Proteome of a bioprinted vascularized human placenta barrier model built from primary cells, early-pregnancy configuration [1-351 of 7020]

Primary human trophoblasts and stromal cells were bioprinted with a vascular component into a 3D placental barrier tissue designed to mimic the placenta early in pregnancy. Whole tissue constructs were lysed and their proteins measured by label-free data-independent mass spectrometry. Trophoblasts are the epithelial cells of the placenta that form the barrier between maternal blood and the fetus and secrete pregnancy hormones.

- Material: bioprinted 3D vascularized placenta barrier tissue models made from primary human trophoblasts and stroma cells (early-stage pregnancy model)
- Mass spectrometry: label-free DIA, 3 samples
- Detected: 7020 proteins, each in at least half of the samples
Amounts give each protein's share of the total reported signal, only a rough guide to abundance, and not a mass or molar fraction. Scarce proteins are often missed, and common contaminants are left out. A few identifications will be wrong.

- GAPDH – Glyceraldehyde-3-phosphate dehydrogenase [P04406] — 2.8%
- PKM – Pyruvate kinase PKM [P14618] — 2.1%
- TGM2 – Protein-glutamine gamma-glutamyltransferase 2 [P21980] — 1.6%
- ENO1 – Alpha-enolase [P06733] — 1.6%
- ANXA1 – Annexin A1 [P04083] — 1.5%
- LDHA – L-lactate dehydrogenase A chain [P00338] — 1.4%
- KRT8 – Keratin, type II cytoskeletal 8 [P05787] — 1.4%
- FLNB – Filamin-B [O75369] — 1.1%
- MYH9 – Myosin-9 [P35579] — 1.1%
- ANXA2 – Annexin A2 [P07355] — 1.1%
- PGK1 – Phosphoglycerate kinase 1 [P00558] — 0.95%
- EEF2 – Elongation factor 2 [P13639] — 0.76%
- HSP90B1 – Endoplasmin [P14625] — 0.72%
- ANXA5 – Annexin A5 [P08758] — 0.7%
- PDIA3 – Protein disulfide-isomerase A3 [P30101] — 0.69%
- KRT18 – Keratin, type I cytoskeletal 18 [P05783] — 0.67%
- ALDOA – Fructose-bisphosphate aldolase A [P04075] — 0.66%
- EEF1A1 – Elongation factor 1-alpha 1 [P68104] — 0.65%
- IQGAP1 – Ras GTPase-activating-like protein IQGAP1 [P46940] — 0.56%
- AHNAK – Neuroblast differentiation-associated protein AHNAK [Q09666] — 0.52%
- HSPA8 – Heat shock cognate 71 kDa protein [P11142] — 0.51%
- ANXA6 – Annexin A6 [P08133] — 0.51%
- ACTN4 – Alpha-actinin-4 [O43707] — 0.5%
- AKR1B1 – Aldo-keto reductase family 1 member B1 [P15121] — 0.5%
- DYNC1H1 – Cytoplasmic dynein 1 heavy chain 1 [Q14204] — 0.5%
- MYOF – Myoferlin [Q9NZM1] — 0.48%
- H4C1 – Histone H4 [P62805] — 0.46%
- CLTC – Clathrin heavy chain 1 [Q00610] — 0.45%
- THBS1 – Thrombospondin-1 [P07996] — 0.45%
- TPI1 – Triosephosphate isomerase [P60174] — 0.44%
- H2BC12 – Histone H2B type 1-K [O60814] — 0.43%
- CALR – Calreticulin [P27797] — 0.38%
- PLEC – Plectin [Q15149] — 0.38%
- UGP2 – UTP--glucose-1-phosphate uridylyltransferase [Q16851] — 0.36%
- GSN – Gelsolin [P06396] — 0.35%
- ATP5F1A – ATP synthase F(1) complex subunit alpha, mitochondrial [P25705] — 0.35%
- PFN1 – Profilin-1 [P07737] — 0.35%
- YWHAZ – 14-3-3 protein zeta/delta [P63104] — 0.34%
- ATP5F1B – ATP synthase F(1) complex subunit beta, mitochondrial [P06576] — 0.34%
- LMNA – Prelamin-A/C [P02545] — 0.33%
- FLNA – Filamin-A [P21333] — 0.32%
- CAP1 – Adenylyl cyclase-associated protein 1 [Q01518] — 0.32%
- VWF – von Willebrand factor [P04275] — 0.31%
- TLN1 – Talin-1 [Q9Y490] — 0.3%
- EZR – Ezrin [P15311] — 0.3%
- FN1 – Fibronectin [P02751] — 0.3%
- VCP – Transitional endoplasmic reticulum ATPase [P55072] — 0.3%
- ACTN1 – Alpha-actinin-1 [P12814] — 0.28%
- HSP90AA1 – Heat shock protein HSP 90-alpha [P07900] — 0.27%
- MVP – Major vault protein [Q14764] — 0.27%
- VIM – Vimentin [P08670] — 0.26%
- GANAB – Neutral alpha-glucosidase AB [Q14697] — 0.26%
- GPI – Glucose-6-phosphate isomerase [P06744] — 0.26%
- HSPA5 – Endoplasmic reticulum chaperone BiP [P11021] — 0.25%
- UBA1 – Ubiquitin-like modifier-activating enzyme 1 [P22314] — 0.25%
- LDHB – L-lactate dehydrogenase B chain [P07195] — 0.25%
- CKAP4 – Cytoskeleton-associated protein 4 [Q07065] — 0.25%
- P4HB – Protein disulfide-isomerase [P07237] — 0.25%
- SERPINH1 – Serpin H1 [P50454] — 0.24%
- MSN – Moesin [P26038] — 0.24%
- NCL – Nucleolin [P19338] — 0.23%
- ANXA3 – Annexin A3 [P12429] — 0.23%
- KRT7 – Keratin, type II cytoskeletal 7 [P08729] — 0.23%
- TUBB – Tubulin beta chain [P07437] — 0.23%
- FASN – Fatty acid synthase [P49327] — 0.23%
- KRT19 – Keratin, type I cytoskeletal 19 [P08727] — 0.23%
- HSPD1 – 60 kDa heat shock protein, mitochondrial [P10809] — 0.23%
- SPTBN1 – Spectrin beta chain, non-erythrocytic 1 [Q01082] — 0.22%
- RPN1 – Dolichyl-diphosphooligosaccharide--protein glycosyltransferase subunit 1 [P04843] — 0.21%
- STX4 – Syntaxin-4 [Q12846] — 0.21%
- VCL – Vinculin [P18206] — 0.21%
- SLC2A1 – Solute carrier family 2, facilitated glucose transporter member 1 [P11166] — 0.21%
- HSP90AB1 – Heat shock protein HSP 90-beta [P08238] — 0.21%
- VDAC1 – Non-selective voltage-gated ion channel VDAC1 [P21796] — 0.21%
- PDIA6 – Protein disulfide-isomerase A6 [Q15084] — 0.2%
- SND1 – Staphylococcal nuclease domain-containing protein 1 [Q7KZF4] — 0.2%
- MDH2 – Malate dehydrogenase, mitochondrial [P40926] — 0.2%
- ATP6V1E1 – V-type proton ATPase subunit E 1 [P36543] — 0.19%
- PFKP – ATP-dependent 6-phosphofructokinase, platelet type [Q01813] — 0.19%
- CKB – Creatine kinase B-type [P12277] — 0.19%
- YWHAE – 14-3-3 protein epsilon [P62258] — 0.19%
- CANX – Calnexin [P27824] — 0.19%
- CLIC1 – Chloride intracellular channel protein 1 [O00299] — 0.19%
- ERO1A – ERO1-like protein alpha [Q96HE7] — 0.19%
- COPA – Coatomer subunit alpha [P53621] — 0.19%
- EEF1G – Elongation factor 1-gamma [P26641] — 0.19%
- NIBAN2 – Protein Niban 2 [Q96TA1] — 0.18%
- WDR1 – WD repeat-containing protein 1 [O75083] — 0.18%
- CCT8 – T-complex protein 1 subunit theta [P50990] — 0.18%
- ANPEP – Aminopeptidase N [P15144] — 0.18%
- PRDX6 – Peroxiredoxin-6 [P30041] — 0.18%
- ITGB1 – Integrin beta-1 [P05556] — 0.17%
- ACLY – ATP-citrate synthase [P53396] — 0.17%
- CCT3 – T-complex protein 1 subunit gamma [P49368] — 0.17%
- RPLP0 – Large ribosomal subunit protein uL10 [P05388] — 0.17%
- NPEPPS – Puromycin-sensitive aminopeptidase [P55786] — 0.17%
- ITGA2 – Integrin alpha-2 [P17301] — 0.16%
- CAND1 – Cullin-associated NEDD8-dissociated protein 1 [Q86VP6] — 0.16%
- GDI2 – Rab GDP dissociation inhibitor beta [P50395] — 0.16%
- PRKDC – DNA-dependent protein kinase catalytic subunit [P78527] — 0.16%
- XRCC6 – X-ray repair cross-complementing protein 6 [P12956] — 0.15%
- DPYSL2 – Dihydropyrimidinase-related protein 2 [Q16555] — 0.15%
- HK1 – Hexokinase-1 [P19367] — 0.15%
- GSTO1 – Glutathione S-transferase omega-1 [P78417] — 0.15%
- PLS3 – Plastin-3 [P13797] — 0.15%
- NAMPT – Nicotinamide phosphoribosyltransferase [P43490] — 0.15%
- ANXA4 – Annexin A4 [P09525] — 0.15%
- PGAM1 – Phosphoglycerate mutase 1 [P18669] — 0.15%
- RAN – GTP-binding nuclear protein Ran [P62826] — 0.15%
- PRDX1 – Peroxiredoxin-1 [Q06830] — 0.15%
- PPIB – Peptidyl-prolyl cis-trans isomerase B [P23284] — 0.15%
- PLOD2 – Procollagen-lysine,2-oxoglutarate 5-dioxygenase 2 [O00469] — 0.15%
- SERPINB9 – Serpin B9 [P50453] — 0.14%
- ATIC – Bifunctional purine biosynthesis protein ATIC [P31939] — 0.14%
- PDIA4 – Protein disulfide-isomerase A4 [P13667] — 0.14%
- PECAM1 – Platelet endothelial cell adhesion molecule [P16284] — 0.14%
- CCT4 – T-complex protein 1 subunit delta [P50991] — 0.14%
- CFL1 – Cofilin-1 [P23528] — 0.14%
- PDCD6IP – Programmed cell death 6-interacting protein [Q8WUM4] — 0.13%
- HDLBP – Vigilin [Q00341] — 0.13%
- ACTBL2 – Beta-actin-like protein 2 [Q562R1] — 0.13%
- RACK1 – Small ribosomal subunit protein RACK1 [P63244] — 0.13%
- TALDO1 – Transaldolase [P37837] — 0.13%
- CCT2 – T-complex protein 1 subunit beta [P78371] — 0.13%
- POR – NADPH--cytochrome P450 reductase [P16435] — 0.13%
- CAPZB – F-actin-capping protein subunit beta [P47756] — 0.13%
- DSP – Desmoplakin [P15924] — 0.13%
- RTN4 – Reticulon-4 [Q9NQC3] — 0.13%
- YWHAQ – 14-3-3 protein theta [P27348] — 0.13%
- HNRNPC – Heterogeneous nuclear ribonucleoproteins C1/C2 [P07910] — 0.13%
- SPTAN1 – Spectrin alpha chain, non-erythrocytic 1 [Q13813] — 0.12%
- PNP – Purine nucleoside phosphorylase [P00491] — 0.12%
- HADHA – Trifunctional enzyme subunit alpha, mitochondrial [P40939] — 0.12%
- KPNB1 – Importin subunit beta-1 [Q14974] — 0.12%
- COL6A3 – Collagen alpha-3(VI) chain [P12111] — 0.12%
- CCT7 – T-complex protein 1 subunit eta [Q99832] — 0.12%
- SLC2A3 – Solute carrier family 2, facilitated glucose transporter member 3 [P11169] — 0.12%
- COL1A1 – Collagen alpha-1(I) chain [P02452] — 0.12%
- HSPA4 – Heat shock 70 kDa protein 4 [P34932] — 0.12%
- IDH1 – Isocitrate dehydrogenase [NADP] cytoplasmic [O75874] — 0.12%
- VAT1 – Synaptic vesicle membrane protein VAT-1 homolog [Q99536] — 0.12%
- RPS3 – Small ribosomal subunit protein uS3 [P23396] — 0.12%
- MDH1 – Malate dehydrogenase, cytoplasmic [P40925] — 0.12%
- GCN1 – Stalled ribosome sensor GCN1 [Q92616] — 0.12%
- FSCN1 – Fascin [Q16658] — 0.12%
- RNH1 – Ribonuclease inhibitor [P13489] — 0.12%
- PGM1 – Phosphoglucomutase-1 [P36871] — 0.12%
- CD59 – CD59 glycoprotein [P13987] — 0.12%
- HBS1L – HBS1-like protein [Q9Y450] — 0.11%
- PGD – 6-phosphogluconate dehydrogenase, decarboxylating [P52209] — 0.11%
- XRCC5 – X-ray repair cross-complementing protein 5 [P13010] — 0.11%
- RPN2 – Dolichyl-diphosphooligosaccharide--protein glycosyltransferase subunit 2 [P04844] — 0.11%
- GARS1 – Glycine--tRNA ligase [P41250] — 0.11%
- CAVIN1 – Caveolae-associated protein 1 [Q6NZI2] — 0.11%
- CCT5 – T-complex protein 1 subunit epsilon [P48643] — 0.11%
- RRBP1 – Ribosome-binding protein 1 [Q9P2E9] — 0.11%
- APMAP – Adipocyte plasma membrane-associated protein [Q9HDC9] — 0.11%
- HSPA1B – Heat shock 70 kDa protein 1B [P0DMV9] — 0.1%
- EPRS1 – Bifunctional glutamate/proline--tRNA ligase [P07814] — 0.1%
- ARPC2 – Actin-related protein 2/3 complex subunit 2 [O15144] — 0.1%
- SARS1 – Serine--tRNA ligase, cytoplasmic [P49591] — 0.1%
- RPL6 – Large ribosomal subunit protein eL6 [Q02878] — 0.1%
- PHB2 – Prohibitin-2 [Q99623] — 0.1%
- COPB1 – Coatomer subunit beta [P53618] — 0.1%
- GFPT1 – Glutamine--fructose-6-phosphate aminotransferase [isomerizing] 1 [Q06210] — 0.1%
- PHB1 – Prohibitin 1 [P35232] — 0.1%
- PSMC2 – 26S proteasome regulatory subunit 7 [P35998] — 0.1%
- ARHGDIA – Rho GDP-dissociation inhibitor 1 [P52565] — 0.1%
- COPG1 – Coatomer subunit gamma-1 [Q9Y678] — 0.1%
- TCP1 – T-complex protein 1 subunit alpha [P17987] — 0.1%
- VDAC2 – Non-selective voltage-gated ion channel VDAC2 [P45880] — 0.099%
- MCAM – Cell surface glycoprotein MUC18 [P43121] — 0.099%
- RAB7A – Ras-related protein Rab-7a [P51149] — 0.099%
- RPS3A – Small ribosomal subunit protein eS1 [P61247] — 0.099%
- EIF3A – Eukaryotic translation initiation factor 3 subunit A [Q14152] — 0.098%
- PLOD1 – Procollagen-lysine,2-oxoglutarate 5-dioxygenase 1 [Q02809] — 0.098%
- DNMBP – Dynamin-binding protein [Q6XZF7] — 0.097%
- RPL7A – Large ribosomal subunit protein eL8 [P62424] — 0.097%
- YWHAB – 14-3-3 protein beta/alpha [P31946] — 0.097%
- CTSB – Cathepsin B [P07858] — 0.097%
- TUBA4A – Tubulin alpha-4A chain [P68366] — 0.097%
- ATP1A1 – Sodium/potassium-transporting ATPase subunit alpha-1 [P05023] — 0.096%
- RASA1 – Ras GTPase-activating protein 1 [P20936] — 0.095%
- CSE1L – Exportin-2 [P55060] — 0.094%
- EPPK1 – Epiplakin [P58107] — 0.094%
- RPS9 – Small ribosomal subunit protein uS4 [P46781] — 0.094%
- IARS1 – Isoleucine--tRNA ligase, cytoplasmic [P41252] — 0.093%
- PSMD2 – 26S proteasome non-ATPase regulatory subunit 2 [Q13200] — 0.093%
- PSMD11 – 26S proteasome non-ATPase regulatory subunit 11 [O00231] — 0.092%
- DDOST – Dolichyl-diphosphooligosaccharide--protein glycosyltransferase 48 kDa subunit [P39656] — 0.092%
- ANXA11 – Annexin A11 [P50995] — 0.092%
- TARS1 – Threonine--tRNA ligase 1, cytoplasmic [P26639] — 0.091%
- RPL4 – Large ribosomal subunit protein uL4 [P36578] — 0.091%
- JUP – Junction plakoglobin [P14923] — 0.091%
- GSTP1 – Glutathione S-transferase P [P09211] — 0.09%
- HNRNPU – Heterogeneous nuclear ribonucleoprotein U [Q00839] — 0.089%
- TFRC – Transferrin receptor protein 1 [P02786] — 0.089%
- SEPTIN2 – Septin-2 [Q15019] — 0.089%
- ACTR3 – Actin-related protein 3 [P61158] — 0.089%
- CAPN1 – Calpain-1 catalytic subunit [P07384] — 0.089%
- ACTR2 – Actin-related protein 2 [P61160] — 0.089%
- P4HA1 – Prolyl 4-hydroxylase subunit alpha-1 [P13674] — 0.088%
- RARS1 – Arginine--tRNA ligase, cytoplasmic [P54136] — 0.088%
- DDB1 – DNA damage-binding protein 1 [Q16531] — 0.088%
- ARCN1 – Coatomer subunit delta [P48444] — 0.088%
- EIF4A1 – Eukaryotic initiation factor 4A-I [P60842] — 0.087%
- ITGB4 – Integrin beta-4 [P16144] — 0.087%
- WARS1 – Tryptophan--tRNA ligase, cytoplasmic [P23381] — 0.086%
- DYSF – Dysferlin [O75923] — 0.086%
- TXNDC5 – Thioredoxin domain-containing protein 5 [Q8NBS9] — 0.086%
- PHGDH – D-3-phosphoglycerate dehydrogenase [O43175] — 0.086%
- CAPN2 – Calpain-2 catalytic subunit [P17655] — 0.085%
- C3 – Complement C3 [P01024] — 0.084%
- RPS8 – Small ribosomal subunit protein eS8 [P62241] — 0.083%
- PPP2R1A – Serine/threonine-protein phosphatase 2A 65 kDa regulatory subunit A alpha isoform [P30153] — 0.083%
- COPB2 – Coatomer subunit beta' [P35606] — 0.083%
- PA2G4 – Proliferation-associated protein 2G4 [Q9UQ80] — 0.082%
- LRBA – Lipopolysaccharide-responsive and beige-like anchor protein [P50851] — 0.082%
- TXNRD1 – Thioredoxin reductase 1, cytoplasmic [Q16881] — 0.082%
- FLNC – Filamin-C [Q14315] — 0.081%
- AARS1 – Alanine--tRNA ligase, cytoplasmic [P49588] — 0.081%
- DARS1 – Aspartate--tRNA ligase, cytoplasmic [P14868] — 0.081%
- TUFM – Elongation factor Tu, mitochondrial [P49411] — 0.081%
- UGGT1 – UDP-glucose:glycoprotein glucosyltransferase 1 [Q9NYU2] — 0.081%
- HYOU1 – Hypoxia up-regulated protein 1 [Q9Y4L1] — 0.08%
- SERPINE1 – Plasminogen activator inhibitor 1 [P05121] — 0.08%
- LRPPRC – Leucine-rich PPR motif-containing protein, mitochondrial [P42704] — 0.079%
- BSG – Basigin [P35613] — 0.079%
- UBR4 – E3 ubiquitin-protein ligase UBR4 [Q5T4S7] — 0.079%
- SERPINB5 – Serpin B5 [P36952] — 0.078%
- LGALS1 – Galectin-1 [P09382] — 0.078%
- MME – Neprilysin [P08473] — 0.078%
- HNRNPA1 – Heterogeneous nuclear ribonucleoprotein A1 [P09651] — 0.078%
- PSMD1 – 26S proteasome non-ATPase regulatory subunit 1 [Q99460] — 0.077%
- ADH5 – Alcohol dehydrogenase class-3 [P11766] — 0.077%
- ARF1 – ADP-ribosylation factor 1 [P84077] — 0.077%
- RPS2 – Small ribosomal subunit protein uS5 [P15880] — 0.077%
- RPL7 – Large ribosomal subunit protein uL30 [P18124] — 0.076%
- HSPB1 – Heat shock protein beta-1 [P04792] — 0.076%
- SERPINB6 – Serpin B6 [P35237] — 0.076%
- YARS1 – Tyrosine--tRNA ligase, cytoplasmic [P54577] — 0.075%
- LAMB1 – Laminin subunit beta-1 [P07942] — 0.075%
- PAICS – Bifunctional phosphoribosylaminoimidazole carboxylase/phosphoribosylaminoimidazole succinocarboxamide synthetase [P22234] — 0.075%
- ILF3 – Interleukin enhancer-binding factor 3 [Q12906] — 0.075%
- CAPZA1 – F-actin-capping protein subunit alpha-1 [P52907] — 0.075%
- TKT – Transketolase [P29401] — 0.075%
- ARF4 – ADP-ribosylation factor 4 [P18085] — 0.075%
- PYGB – Glycogen phosphorylase, brain form [P11216] — 0.074%
- CDC42 – Cell division control protein 42 homolog [P60953] — 0.074%
- PLIN3 – Perilipin-3 [O60664] — 0.074%
- HNRNPK – Heterogeneous nuclear ribonucleoprotein K [P61978] — 0.073%
- ACSL3 – Fatty acid CoA ligase Acsl3 [O95573] — 0.073%
- BCAP31 – B-cell receptor-associated protein 31 [P51572] — 0.071%
- ANXA7 – Annexin A7 [P20073] — 0.071%
- ARHGDIB – Rho GDP-dissociation inhibitor 2 [P52566] — 0.071%
- LRP1 – Prolow-density lipoprotein receptor-related protein 1 [Q07954] — 0.071%
- EIF2S1 – Eukaryotic translation initiation factor 2 subunit 1 [P05198] — 0.071%
- CLIC4 – Chloride intracellular channel protein 4 [Q9Y696] — 0.071%
- CNDP2 – Cytosolic non-specific dipeptidase [Q96KP4] — 0.071%
- SUPT6H – Transcription elongation factor SPT6 [Q7KZ85] — 0.071%
- ATP2A2 – Sarcoplasmic/endoplasmic reticulum calcium ATPase 2 [P16615] — 0.071%
- MOGS – Mannosyl-oligosaccharide glucosidase [Q13724] — 0.07%
- ITGA5 – Integrin alpha-5 [P08648] — 0.07%
- ACO2 – Aconitate hydratase, mitochondrial [Q99798] — 0.07%
- NARS1 – Asparagine--tRNA ligase, cytoplasmic [O43776] — 0.069%
- LMAN2 – Vesicular integral-membrane protein VIP36 [Q12907] — 0.069%
- PSMD13 – 26S proteasome non-ATPase regulatory subunit 13 [Q9UNM6] — 0.069%
- MACF1 – Microtubule-actin cross-linking factor 1, isoforms 1/2/3/4/5 [Q9UPN3] — 0.069%
- RPSA – Small ribosomal subunit protein uS2 [P08865] — 0.069%
- CCT6A – T-complex protein 1 subunit zeta [P40227] — 0.068%
- SEC31A – Protein transport protein Sec31A [O94979] — 0.068%
- LARS1 – Leucine--tRNA ligase, cytoplasmic [Q9P2J5] — 0.068%
- GBE1 – 1,4-alpha-glucan-branching enzyme [Q04446] — 0.067%
- RPL10A – Large ribosomal subunit protein uL1 [P62906] — 0.067%
- LMAN1 – Protein ERGIC-53 [P49257] — 0.067%
- CD44 – CD44 antigen [P16070] — 0.067%
- DHX9 – ATP-dependent RNA helicase A [Q08211] — 0.066%
- DCTN1 – Dynactin subunit 1 [Q14203] — 0.066%
- PSMD6 – 26S proteasome non-ATPase regulatory subunit 6 [Q15008] — 0.066%
- COL6A1 – Collagen alpha-1(VI) chain [P12109] — 0.066%
- VPS35 – Vacuolar protein sorting-associated protein 35 [Q96QK1] — 0.066%
- EIF2S3 – Eukaryotic translation initiation factor 2 subunit 3 [P41091] — 0.066%
- CFAP20 – Cilia- and flagella-associated protein 20 [Q9Y6A4] — 0.066%
- PSMC5 – 26S proteasome regulatory subunit 8 [P62195] — 0.066%
- EHD2 – EH domain-containing protein 2 [Q9NZN4] — 0.065%
- PSMC1 – 26S proteasome regulatory subunit 4 [P62191] — 0.065%
- USO1 – General vesicular transport factor p115 [O60763] — 0.065%
- SEPTIN9 – Septin-9 [Q9UHD8] — 0.065%
- FBLN1 – Fibulin-1 [P23142] — 0.065%
- PYGL – Glycogen phosphorylase, liver form [P06737] — 0.065%
- HNRNPA2B1 – Heterogeneous nuclear ribonucleoproteins A2/B1 [P22626] — 0.065%
- G6PD – Glucose-6-phosphate 1-dehydrogenase [P11413] — 0.064%
- HUWE1 – E3 ubiquitin-protein ligase HUWE1 [Q7Z6Z7] — 0.064%
- SERPINB1 – Leukocyte elastase inhibitor [P30740] — 0.064%
- BZW1 – eIF5-mimic protein 2 [Q7L1Q6] — 0.064%
- SLC3A2 – Amino acid transporter heavy chain SLC3A2 [P08195] — 0.063%
- ITGA6 – Integrin alpha-6 [P23229] — 0.063%
- HSPG2 – Basement membrane-specific heparan sulfate proteoglycan core protein [P98160] — 0.063%
- SLC25A3 – Solute carrier family 25 member 3 [Q00325] — 0.063%
- CYB5R1 – NADH-cytochrome b5 reductase 1 [Q9UHQ9] — 0.063%
- DNM1L – Dynamin-1-like protein [O00429] — 0.063%
- LTA4H – Leukotriene A-4 hydrolase [P09960] — 0.062%
- XPO1 – Exportin-1 [O14980] — 0.062%
- CALU – Calumenin [O43852] — 0.062%
- LAMC1 – Laminin subunit gamma-1 [P11047] — 0.062%
- ARPC4 – Actin-related protein 2/3 complex subunit 4 [P59998] — 0.062%
- CD9 – CD9 antigen [P21926] — 0.062%
- TMED9 – Transmembrane emp24 domain-containing protein 9 [Q9BVK6] — 0.061%
- RPL18 – Large ribosomal subunit protein eL18 [Q07020] — 0.061%
- UBA6 – Ubiquitin-like modifier-activating enzyme 6 [A0AVT1] — 0.061%
- RPL5 – Large ribosomal subunit protein uL18 [P46777] — 0.061%
- COMT – Catechol O-methyltransferase [P21964] — 0.061%
- PTDSS2 – Phosphatidylserine synthase 2 [Q9BVG9] — 0.061%
- EIF3B – Eukaryotic translation initiation factor 3 subunit B [P55884] — 0.06%
- RPL14 – Large ribosomal subunit protein eL14 [P50914] — 0.06%
- CS – Citrate synthase, mitochondrial [O75390] — 0.06%
- PTGES3 – Prostaglandin E synthase 3 [Q15185] — 0.06%
- S100A6 – Protein S100-A6 [P06703] — 0.06%
- DSTN – Destrin [P60981] — 0.06%
- QARS1 – Glutamine--tRNA ligase [P47897] — 0.059%
- CYB5R3 – NADH-cytochrome b5 reductase 3 [P00387] — 0.059%
- HSPA2 – Heat shock-related 70 kDa protein 2 [P54652] — 0.059%
- MTHFD1 – C-1-tetrahydrofolate synthase, cytoplasmic [P11586] — 0.059%
- PSMD3 – 26S proteasome non-ATPase regulatory subunit 3 [O43242] — 0.058%
- CTSD – Cathepsin D [P07339] — 0.058%
- RNPEP – Aminopeptidase B [Q9H4A4] — 0.058%
- GLG1 – Golgi apparatus protein 1 [Q92896] — 0.058%
- PSMC6 – 26S proteasome regulatory subunit 10B [P62333] — 0.058%
- RPS7 – Small ribosomal subunit protein eS7 [P62081] — 0.058%
- YWHAH – 14-3-3 protein eta [Q04917] — 0.057%
- TNPO1 – Transportin-1 [Q92973] — 0.057%
- SMS – Spermine synthase [P52788] — 0.057%
- H3C1 – Histone H3.1 [P68431] — 0.057%
- ITGAV – Integrin alpha-V [P06756] — 0.056%
- SHMT2 – Serine hydroxymethyltransferase, mitochondrial [P34897] — 0.056%
- TUBB6 – Tubulin beta-6 chain [Q9BUF5] — 0.056%
- KIF5B – Kinesin-1 heavy chain [P33176] — 0.055%
- DPP3 – Dipeptidyl peptidase 3 [Q9NY33] — 0.055%
- CUL2 – Cullin-2 [Q13617] — 0.055%
- COLGALT1 – Procollagen galactosyltransferase 1 [Q8NBJ5] — 0.055%
- YWHAG – 14-3-3 protein gamma [P61981] — 0.055%
- DYNC1I2 – Cytoplasmic dynein 1 intermediate chain 2 [Q13409] — 0.055%
- RPS13 – Small ribosomal subunit protein uS15 [P62277] — 0.055%
- EIF4G1 – Eukaryotic translation initiation factor 4 gamma 1 [Q04637] — 0.055%
- CORO1C – Coronin-1C [Q9ULV4] — 0.054%
- IPO5 – Importin-5 [O00410] — 0.054%
- PSMC4 – 26S proteasome regulatory subunit 6B [P43686] — 0.054%
- NLRP2 – NACHT, LRR and PYD domains-containing protein 2 [Q9NX02] — 0.054%
- EIF3E – Eukaryotic translation initiation factor 3 subunit E [P60228] — 0.054%
- VARS1 – Valine--tRNA ligase [P26640] — 0.054%
- LRRC59 – Leucine-rich repeat-containing protein 59 [Q96AG4] — 0.054%

Glycolytic enzymes (GAPDH, PKM, ENO1, LDHA, PGK1) lead the list, together with keratins 8 and 18, the simple-epithelial keratins typical of trophoblast. Von Willebrand factor and vimentin reflect the endothelial and stromal parts of the construct, and transglutaminase 2 and several annexins also rank high.